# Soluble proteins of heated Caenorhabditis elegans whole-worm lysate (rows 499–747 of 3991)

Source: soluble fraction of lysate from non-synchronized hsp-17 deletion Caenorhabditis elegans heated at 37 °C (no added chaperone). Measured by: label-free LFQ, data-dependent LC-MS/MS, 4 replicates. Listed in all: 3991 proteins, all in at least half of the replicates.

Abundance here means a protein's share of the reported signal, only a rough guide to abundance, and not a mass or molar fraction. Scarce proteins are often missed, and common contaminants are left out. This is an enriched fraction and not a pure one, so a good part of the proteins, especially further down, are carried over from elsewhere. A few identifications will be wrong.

| rank | gene | accession | protein name | share (ppm) |
| --- | --- | --- | --- | --- |
| 499 | gtbp-1 | Q21351 | Ras GTPase-activating protein-binding protein gtbp-1 | 350 |
| 500 | rpt-3 | P46502 | Probable 26S proteasome regulatory subunit 6B | 350 |
| 501 | tth-1 | O17389 | Thymosin beta | 350 |
| 502 | npp-9 | Q21021 | Nuclear Pore complex Protein | 350 |
| 503 | CELE_VF13D12L.3 | G5EDW8 | Malate dehydrogenase | 340 |
| 504 | dpyd-1 | Q18164 | Dihydropyrimidine dehydrogenase [NADP(+)] | 340 |
| 505 | C32D5.8 | Q09489 | Thioredoxin domain-containing protein | 340 |
| 506 | C14F11.6 | Q17993 | dTDP-4-dehydrorhamnose 3,5-epimerase | 340 |
| 507 | rab-1 | Q9UAQ6 | Rab-1 | 340 |
| 508 | pbs-1 | Q966I8 | Proteasome subunit beta | 340 |
| 509 | tufm-1 | G5ECM6 | Elongation factor Tu, mitochondrial | 340 |
| 510 | marb-1 | Q20062 | Isochorismatase domain-containing protein | 340 |
| 511 | ears-1 | Q23315 | Glutamyl-tRNA synthetase | 340 |
| 512 | lbp-1 | Q20223 | Fatty acid-binding protein homolog 1 | 340 |
| 513 | copa-1 | Q9N4H7 | Coatomer subunit alpha | 340 |
| 514 | ges-1 | Q04457 | Gut esterase 1 | 330 |
| 515 | CELE_Y37A1B.5 | Q9XXF9 | Methanethiol oxidase | 330 |
| 516 | gmps-1 | Q09580 | Probable GMP synthase [glutamine-hydrolyzing] | 330 |
| 517 | cey-2 | P91306 | CSD_1 domain-containing protein | 330 |
| 518 | acdh-1 | H2KZG6 | Acyl CoA DeHydrogenase | 330 |
| 519 | usp-5 | P91502 | Ubiquitin carboxyl-terminal hydrolase | 330 |
| 520 | copg-1 | Q22498 | Probable coatomer subunit gamma | 330 |
| 521 | bicd-1 | V6CJ04 | Protein bicaudal D homolog | 330 |
| 522 | adah-1 | Q86NI2 | A_deaminase domain-containing protein | 330 |
| 523 | CELE_ZK856.7 | Q23642 | Secreted protein | 330 |
| 524 | CELE_Y71H2AM.11 | Q9BL46 | M20_dimer domain-containing protein | 330 |
| 525 | hex-1 | Q22492 | Beta-hexosaminidase A | 330 |
| 526 | eif-2gamma | Q95XR0 | Protein-synthesizing GTPase | 330 |
| 527 | eif-3.B | Q9XWI6 | Eukaryotic translation initiation factor 3 subunit B | 330 |
| 528 | acdh-10 | Q22347 | Probable medium-chain specific acyl-CoA dehydrogenase 10, mitochondrial | 330 |
| 529 | daf-41 | Q23280 | Co-chaperone protein daf-41 | 330 |
| 530 | C36A4.4 | Q18493 | Probable UDP-N-acetylglucosamine pyrophosphorylase | 330 |
| 531 | ttr-5 | Q03575 | Transthyretin-like protein 5 | 320 |
| 532 | CELE_Y65B4A.6 | Q9BL61 | RNA helicase | 320 |
| 533 | dpy-30 | Q10661 | Dosage compensation protein dpy-30 | 320 |
| 534 | rop-1 | Q27274 | RNA-binding protein RO60 | 320 |
| 535 | ech-4 | Q09603 | ACB domain-containing protein | 320 |
| 536 | C27H6.8 | O17606 | MYG1 protein C27H6.8 | 320 |
| 537 | sec-23 | Q9U2Z1 | Protein transport protein SEC23 | 320 |
| 538 | CELE_F28B4.3 | Q19853 | C-type LECtin | 310 |
| 539 | acbp-3 | Q20507 | Acyl-CoA-binding protein homolog 3 | 310 |
| 540 | C08E8.4 | G5EFJ3 | DUF1768 domain-containing protein | 310 |
| 541 | alh-7 | O02266 | Aldedh domain-containing protein | 310 |
| 542 | frm-1 | G5EEG8 | Moesin/ezrin/radixin homolog 1 | 310 |
| 543 | F13E6.1 | P55326 | Uncharacterized protein F13E6.1 | 310 |
| 544 | C05D11.1 | P48053 | Uncharacterized protein C05D11.1 | 310 |
| 545 | bckd-1b | Q93619 | Transket_pyr domain-containing protein | 310 |
| 546 | rpt-4 | O17071 | Probable 26S proteasome regulatory subunit 10B | 310 |
| 547 | ule-2 | Q067X2 | Uterine Lumin Expressed/locailized | 310 |
| 548 | glb-1 | P30627 | Globin-like protein | 310 |
| 549 | unc-70 | G5EG85 | Spectrin beta chain | 310 |
| 550 | mccc-1 | O45430 | MethylCrotonoyl-Coenzyme A Carboxylase (Alpha) | 300 |
| 551 | tba-1 | Q17409 | Tubulin alpha chain | 300 |
| 552 | CELE_T04A8.7 | Q22137 | 1,4-alpha-glucan branching enzyme | 300 |
| 553 | egl-45 | P34339 | Eukaryotic translation initiation factor 3 subunit A | 300 |
| 554 | gst-36 | Q09607 | Probable glutathione S-transferase gst-36 | 300 |
| 555 | perm-2 | O44145 | PERMeable eggshell | 300 |
| 556 | acdh-11 | Q9XWZ2 | Acyl-CoA dehydrogenase family member 11 | 300 |
| 557 | B0334.3 | Q17475 | 2-hydroxyacyl-CoA lyase | 300 |
| 558 | dct-18 | O62277 | DAF-16/FOXO Controlled, germline Tumor affecting | 300 |
| 559 | idhg-1 | Q20049 | Isocitrate dehydrogenase | 300 |
| 560 | asns-2 | Q21463 | Asparagine synthetase [glutamine-hydrolyzing] | 300 |
| 561 | tbb-1 | O17921 | Tubulin beta chain | 300 |
| 562 | pbs-5 | Q9XUV0 | Proteasome subunit pbs-5 | 300 |
| 563 | lbp-3 | Q20222 | Fatty acid-binding protein homolog 3 | 290 |
| 564 | cdc-37 | O02108 | Probable Hsp90 co-chaperone cdc37 | 290 |
| 565 | swsn-1 | G5EF87 | SANT domain-containing protein | 290 |
| 566 | sec-24.1 | Q19371 | Yeast SEC homolog | 290 |
| 567 | nars-1 | Q19722 | Asparagine--tRNA ligase, cytoplasmic | 290 |
| 568 | alh-4 | Q86S57 | Aldehyde dehydrogenase | 290 |
| 569 | F09B12.3 | O62146 | Putative phospholipase B-like 2 | 290 |
| 570 | sdhb-1 | Q09545 | Succinate dehydrogenase [ubiquinone] iron-sulfur subunit, mitochondrial | 290 |
| 571 | mua-6 | O02365 | Intermediate filament protein ifa-2 | 290 |
| 572 | lmn-1 | Q21443 | Lamin-1 | 290 |
| 573 | tep-1 | Q7YTU0 | TEP (ThiolEster containing Protein) | 290 |
| 574 | ttn-1 | G4SLH0 | Titin homolog | 290 |
| 575 | C14B9.2 | P34329 | Probable protein disulfide-isomerase A4 | 290 |
| 576 | pfn-3 | Q21193 | Profilin-3 | 290 |
| 577 | ubxn-1 | Q9TXH9 | UBX domain-containing protein 1 | 280 |
| 578 | dhc-1 | Q19020 | Dynein heavy chain, cytoplasmic | 280 |
| 579 | plst-1 | U4PBU8 | PLaSTin (Actin bundling protein) homolog | 280 |
| 580 | nol-58 | O45012 | Nop domain-containing protein | 280 |
| 581 | ran-3 | Q18211 | Regulator of chromosome condensation | 280 |
| 582 | CELE_ZC373.2 | Q23258 | Secreted protein | 280 |
| 583 | cec-1 | P34618 | Chromo domain-containing protein cec-1 | 280 |
| 584 | prp-19 | Q10051 | Pre-mRNA-processing factor 19 | 280 |
| 585 | skr-3 | G5EE67 | Skp1-related protein | 280 |
| 586 | cand-1 | G5ED41 | Cullin-associated NEDD8-dissociated protein 1 | 280 |
| 587 | lin-53 | P90916 | Probable histone-binding protein lin-53 | 280 |
| 588 | C34E7.4 | G5ECE7 | GM2 Activator Protein family member | 280 |
| 589 | pyr-1 | Q18990 | Multifunctional protein pyr-1 | 280 |
| 590 | iars-1 | Q21926 | Isoleucine--tRNA ligase, cytoplasmic | 280 |
| 591 | math-33 | G3MU81 | Ubiquitin carboxyl-terminal hydrolase 7 | 280 |
| 592 | fib-1 | Q22053 | rRNA 2'-O-methyltransferase fibrillarin | 280 |
| 593 | lys-4 | Q20964 | LYSozyme | 270 |
| 594 | rpn-10 | O61742 | 26S proteasome non-ATPase regulatory subunit 4 | 270 |
| 595 | plp-1 | Q94230 | Transcriptional activator plp-1 | 270 |
| 596 | lec-6 | Q9N384 | Galectin | 270 |
| 597 | irg-7 | A0A131MBU3 | Protein irg-7 | 270 |
| 598 | ZC434.8 | Q27535 | Probable arginine kinase ZC434.8 | 270 |
| 599 | unc-25 | G5EDB7 | Glutamic acid decarboxylase | 270 |
| 600 | CELE_T02H6.11 | Q9N5E4 | Complex III subunit VII | 270 |
| 601 | tppp-1 | P91127 | Tubulin polymerization-promoting protein homolog | 270 |
| 602 | ogdh-2 | Q23629 | Probable 2-oxoadipate dehydrogenase complex component E1 homolog | 270 |
| 603 | mif-2 | Q18785 | MIF-like protein mif-2 | 270 |
| 604 | mtrr-1 | Q17574 | Methionine synthase reductase | 270 |
| 605 | C11D2.7 | Q8MXH7 | PUA domain-containing protein | 270 |
| 606 | C29F7.3 | O17622 | UMP-CMP kinase 1 | 270 |
| 607 | isp-1 | O44512 | Cytochrome b-c1 complex subunit Rieske, mitochondrial | 270 |
| 608 | snr-3 | Q10013 | Probable small nuclear ribonucleoprotein Sm D1 | 260 |
| 609 | ucr-2.1 | G5EDD1 | Ubiquinol-Cytochrome c oxidoReductase complex | 260 |
| 610 | rhi-1 | Q20496 | Probable rho GDP-dissociation inhibitor | 260 |
| 611 | C05C10.3 | Q09450 | Probable succinyl-CoA:3-ketoacid coenzyme A transferase, mitochondrial | 260 |
| 612 | CELE_Y25C1A.13 | Q9TYL2 | Delta(3,5)-Delta(2,4)-dienoyl-CoA isomerase, mitochondrial | 260 |
| 613 | arf-1 | Q10943 | ADP-ribosylation factor 1-like 2 | 260 |
| 614 | far-6 | Q9XUB7 | Fatty Acid/Retinol binding protein | 260 |
| 615 | cysl-3 | O01592 | Cysteine synthase 3 | 260 |
| 616 | glrx-10 | Q9N456 | Glutaredoxin domain-containing protein | 260 |
| 617 | cpr-6 | P43510 | Cathepsin B-like cysteine proteinase 6 | 260 |
| 618 | alg-1 | G5EGR6 | Protein argonaute | 260 |
| 619 | mvk-1 | Q65XX9 | MeValonate Kinase | 260 |
| 620 | tag-225 | Q21265 | Putative metalloproteinase inhibitor tag-225 | 260 |
| 621 | pud-1.2 | G5EET8 | PUD1_2 domain-containing protein | 260 |
| 622 | asp-3 | P55956 | Aspartic protease 3 | 260 |
| 623 | mif-1 | Q9U228 | MIF (Macrophage migration Inhibitory Factor) related | 260 |
| 624 | ben-1 | Q18817 | Tubulin beta chain | 260 |
| 625 | ule-3 | Q18947 | Uterine Lumin Expressed/locailized | 260 |
| 626 | hsp-4 | P20163 | Endoplasmic reticulum chaperone BiP homolog | 260 |
| 627 | rpn-3 | Q04908 | 26S proteasome non-ATPase regulatory subunit 3 | 260 |
| 628 | pyk-2 | D3YT36 | Pyruvate kinase | 260 |
| 629 | mlc-1 | P19625 | Myosin regulatory light chain 1 | 250 |
| 630 | CELE_D1086.10 | Q5FC40 | Salivary glue protein Sgs-3-like | 250 |
| 631 | pcn-1 | O02115 | Proliferating cell nuclear antigen | 250 |
| 632 | attf-2 | O17406 | AT hook Transcription Factor family | 250 |
| 633 | nuo-4 | Q21233 | NADH dehydrogenase [ubiquinone] 1 alpha subcomplex subunit 10, mitochondrial | 250 |
| 634 | ZC412.3 | Q23307 | Uncharacterized protein ZC412.3 | 250 |
| 635 | CELE_F20G2.2 | Q93545 | DeHydrogenases, Short chain | 250 |
| 636 | dhs-6 | Q09979 | SCP2 domain-containing protein | 250 |
| 637 | pbs-4 | P91477 | Proteasome subunit beta type-2 | 250 |
| 638 | nsf-1 | Q94392 | Vesicle-fusing ATPase | 250 |
| 639 | gsp-2 | P48727 | Serine/threonine-protein phosphatase PP1-beta | 250 |
| 640 | B0395.3 | Q17499 | Carn_acyltransf domain-containing protein | 250 |
| 641 | hsr-9 | Q7JKP6 | Protein hsr-9 | 250 |
| 642 | F54D5.7 | Q20772 | Probable glutaryl-CoA dehydrogenase, mitochondrial | 250 |
| 643 | ubql-1 | G5EFF7 | Ubiquilin | 250 |
| 644 | dhs-3 | A5JYX5 | Protein dhs-3 | 250 |
| 645 | C37C3.2 | Q22918 | Eukaryotic translation initiation factor 5 | 250 |
| 646 | rpt-5 | O76371 | 26S protease regulatory subunit 6A | 250 |
| 647 | asp-5 | O01532 | Peptidase A1 domain-containing protein | 250 |
| 648 | atic-1 | Q95QQ4 | 5-aminoimidazole-4-carboxamide ribonucleotide formyltransferase | 250 |
| 649 | ilys-3 | O76357 | Invertebrate-type lysozyme 3 | 250 |
| 650 | cyn-1 | P52009 | Peptidyl-prolyl cis-trans isomerase 1 | 250 |
| 651 | nasp-2 | O17687 | SHNi-TPR domain-containing protein | 250 |
| 652 | T19H12.2 | O01615 | Acidic leucine-rich nuclear phosphoprotein 32-related protein 2 | 250 |
| 653 | CELE_F49C12.7 | Q27GQ5 | CHK domain-containing protein | 250 |
| 654 | copd-1 | Q09236 | Probable coatomer subunit delta | 250 |
| 655 | qars-1 | O62431 | Probable glutamine--tRNA ligase | 240 |
| 656 | cth-1 | O45391 | Gamma-cystathionase | 240 |
| 657 | copb-1 | Q9TYL9 | Coatomer subunit beta | 240 |
| 658 | pbs-2 | O62102 | Proteasome subunit beta | 240 |
| 659 | zyx-1 | Q9U3F4 | Zyxin | 240 |
| 660 | alh-6 | G5EC31 | Multifunctional fusion protein | 240 |
| 661 | prx-19 | P34453 | Putative peroxisomal biogenesis factor 19 | 240 |
| 662 | B0250.5 | Q9XTI0 | Probable 3-hydroxyisobutyrate dehydrogenase, mitochondrial | 240 |
| 663 | map-2 | H1UBK1 | Methionine aminopeptidase 2 | 240 |
| 664 | ncs-2 | P36609 | Neuronal calcium sensor 2 | 240 |
| 665 | dhs-9 | Q9N538 | DeHydrogenases, Short chain | 240 |
| 666 | rpt-2 | O16368 | Probable 26S proteasome regulatory subunit 4 | 230 |
| 667 | akt-1 | Q17941 | Serine/threonine-protein kinase akt-1 | 230 |
| 668 | idh-2 | O17643 | Isocitrate dehydrogenase | 230 |
| 669 | tag-273 | Q86CZ7 | LIM zinc-binding domain-containing protein | 230 |
| 670 | rpn-9 | Q22253 | 26S proteasome non-ATPase regulatory subunit 13 | 230 |
| 671 | atp-4 | O16517 | ATP synthase-coupling factor 6, mitochondrial | 230 |
| 672 | ubc-18 | Q21633 | Ubiquitin-conjugating enzyme E2 ubc-18 | 230 |
| 673 | asp-2 | Q86NE0 | Peptidase A1 domain-containing protein | 230 |
| 674 | eif-3.D | P30642 | Eukaryotic translation initiation factor 3 subunit D | 230 |
| 675 | rho-1 | Q22038 | Ras-like GTP-binding protein rhoA | 230 |
| 676 | unc-108 | O01577 | Rab-2 | 230 |
| 677 | snu-13 | Q21568 | Small nuclear ribonucleoprotein associated homolog 13 | 230 |
| 678 | CELE_T09B4.8 | O02158 | Alanine--glyoxylate aminotransferase 2, mitochondrial | 230 |
| 679 | snr-1 | Q17348 | Small nuclear ribonucleoprotein Sm D3 | 230 |
| 680 | acs-4 | Q20121 | Fatty Acid CoA Synthetase family | 220 |
| 681 | R53.4 | Q22021 | Putative ATP synthase subunit f, mitochondrial | 220 |
| 682 | rpt-6 | Q9XTT9 | 26S proteasome regulatory subunit 8 | 220 |
| 683 | agl-1 | O62334 | 4-alpha-glucanotransferase | 220 |
| 684 | lbp-5 | O01814 | Fatty acid-binding protein homolog 5 | 220 |
| 685 | rpn-5 | Q19324 | PCI domain-containing protein | 220 |
| 686 | nmt-1 | P46548 | Probable glycylpeptide N-tetradecanoyltransferase | 220 |
| 687 | dpf-4 | Q19086 | Acyl-peptide hydrolase | 220 |
| 688 | CELE_F32D8.12 | Q8I4K2 | FAD-binding PCMH-type domain-containing protein | 220 |
| 689 | F37H8.5 | O17861 | GILT-like protein F37H8.5 | 220 |
| 690 | dpf-3 | Q965K3 | Dipeptidyl Peptidase Four (IV) family | 220 |
| 691 | fars-3 | Q19713 | Phenylalanine--tRNA ligase beta subunit | 220 |
| 692 | ccar-1 | A0A0S4XR43 | SAP domain-containing protein | 220 |
| 693 | CELE_T13F3.6 | O18089 | DUF19 domain-containing protein | 220 |
| 694 | eif-3.j | Q9XWP7 | Eukaryotic Initiation Factor | 220 |
| 695 | cpz-1 | G5EGP8 | Cathepsin Z-1 | 220 |
| 696 | ubc-9 | Q95017 | SUMO-conjugating enzyme UBC9 | 220 |
| 697 | calu-1 | G5EBH7 | CALUmenin (Calcium-binding protein) homolog | 220 |
| 698 | hgo-1 | Q9Y041 | Homogentisate 1,2-dioxygenase | 220 |
| 699 | pptr-1 | O18178 | Serine/threonine-protein phosphatase 2A regulatory subunit pptr-1 | 210 |
| 700 | sqd-1 | Q8MXR6 | Homologous to Drosophila SQD (Squid) protein | 210 |
| 701 | CELE_Y48G10A.1 | G5EF86 | S-formylglutathione hydrolase | 210 |
| 702 | goa-1 | P51875 | Guanine nucleotide-binding protein G(o) subunit alpha | 210 |
| 703 | rpn-11 | O76577 | 26S proteasome non-ATPase regulatory subunit 14 | 210 |
| 704 | fubl-2 | Q23487 | K Homology domain-containing protein | 210 |
| 705 | tln-1 | G5EGK1 | Talin | 210 |
| 706 | asp-13 | Q22972 | Peptidase A1 domain-containing protein | 210 |
| 707 | pnp-1 | O61217 | Purine nucleoside phosphorylase | 210 |
| 708 | adsl-1 | Q21774 | Adenylosuccinate lyase | 210 |
| 709 | rpn-8 | O61792 | MPN domain-containing protein | 210 |
| 710 | C49F5.7 | O17685 | Acyl carrier protein | 210 |
| 711 | gcst-1 | Q22968 | Aminomethyltransferase | 210 |
| 712 | asg-2 | Q18803 | Probable ATP synthase subunit g 2, mitochondrial | 210 |
| 713 | agxt-1 | Q94055 | Serine--pyruvate aminotransferase | 210 |
| 714 | CELE_ZK1055.7 | O76449 | Protein F37C4.5 | 210 |
| 715 | rnp-4 | Q21832 | RNA-binding protein rnp-4 | 200 |
| 716 | T20B12.7 | P41847 | Anamorsin homolog | 200 |
| 717 | sucg-1 | P53589 | Succinate--CoA ligase [GDP-forming] subunit beta, mitochondrial | 200 |
| 718 | pod-1 | G5EDS2 | Coronin-7 | 200 |
| 719 | CELE_F42A10.5 | Q20310 | Protein CDV3 homolog | 200 |
| 720 | ubq-2/ubq-1 | P49632 | Ubiquitin-ribosomal protein eL40 fusion protein | 200 |
| 721 | let-767 | Q09517 | Very-long-chain 3-oxooacyl-coA reductase let-767 | 200 |
| 722 | his-11/his-4/his-48/… | P04255 | Histone H2B 1 | 200 |
| 723 | ppm-1.G | P49595 | Protein phosphatase ppm-1.G | 200 |
| 724 | dbn-1 | Q9XUT0 | DreBriN 1/DreBriN-like (Where Drebrin is from Developmentally REgulated BRaIN protein) family homolog | 200 |
| 725 | ifg-1 | B5BM24 | MIF4G domain-containing protein | 200 |
| 726 | hars-1 | P34183 | Histidine--tRNA ligase | 200 |
| 727 | uev-1 | O45495 | Ubiquitin-conjugating enzyme E2 variant 1 | 200 |
| 728 | unc-27 | Q9GYF1 | Troponin I 2 | 200 |
| 729 | gspd-1 | Q27464 | Glucose-6-phosphate 1-dehydrogenase | 200 |
| 730 | CELE_W05H9.1 | Q23179 | Lysosome-Related Organelle protein | 200 |
| 731 | pfd-3 | O18054 | Probable prefoldin subunit 3 | 200 |
| 732 | unc-57 | B1V8A0 | Endophilin-A homolog | 200 |
| 733 | unc-43 | O62305 | Calcium/calmodulin-dependent protein kinase type II | 200 |
| 734 | tps-1 | Q7YZT6 | Alpha,alpha-trehalose-phosphate synthase [UDP-forming] 1 | 200 |
| 735 | ath-1 | Q21224 | Abhydrolase_2 domain-containing protein | 200 |
| 736 | cpg-2 | P41996 | Chondroitin proteoglycan-2 | 200 |
| 737 | CELE_T02D1.8 | G5ECA7 | DUF4440 domain-containing protein | 200 |
| 738 | CELE_T25C12.3 | G5ECR0 | C-type LECtin | 200 |
| 739 | gcp-2.1 | P91406 | Glutamate carboxypeptidase 2 homolog | 190 |
| 740 | dbt-1 | Q23571 | Lipoamide acyltransferase component of branched-chain alpha-keto acid dehydrogenase complex, mitochondrial | 190 |
| 741 | cysl-2 | O45679 | Bifunctional L-3-cyanoalanine synthase/cysteine synthase | 190 |
| 742 | abce-1 | Q9U2K8 | ABC transporter, class E | 190 |
| 743 | cap-1 | P34685 | F-actin-capping protein subunit alpha | 190 |
| 744 | fubl-1 | Q17935 | K Homology domain-containing protein | 190 |
| 745 | snr-7 | Q9N4G9 | Probable small nuclear ribonucleoprotein G | 190 |
| 746 | mec-7 | P12456 | Tubulin beta-1 chain | 190 |
| 747 | F58F12.1 | Q09544 | ATP synthase subunit delta, mitochondrial | 190 |